Cricetulus griseus I79_024414, Lipid scramblase CLPTM1L [G3IKL1]

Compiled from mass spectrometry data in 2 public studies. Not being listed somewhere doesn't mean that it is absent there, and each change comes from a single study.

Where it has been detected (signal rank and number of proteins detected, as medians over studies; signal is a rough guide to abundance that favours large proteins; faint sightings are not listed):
* CHO-K1GS cells | rank 2400 of 4700 (1 study)
* CHO-K1 cells | rank 2700 of 5500 (1 study)

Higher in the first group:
* stationary phase (168 h) vs exponential growth phase (96 h), in non-antibody-producing CHO-K1GS cells grown in shake-flask culture: 1.5× (n=4)